== palmitoyl-protein hydrolase (5572119) in Aedes aegypti ==

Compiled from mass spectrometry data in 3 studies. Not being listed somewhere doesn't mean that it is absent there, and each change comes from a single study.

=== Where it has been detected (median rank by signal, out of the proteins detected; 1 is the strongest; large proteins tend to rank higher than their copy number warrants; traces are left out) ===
- midgut [no. 810 of 2900 (1 study)]
- testis (Aedes aegypti with Wolbachia pipientis) [no. 1000 of 2400 (1 study)]
- Aag-2 cells [no. 850 of 1400 (1 study)]

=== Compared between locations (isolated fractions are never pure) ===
- Aedes aegypti; early embryo vs testis: 4.6x lower (n=3)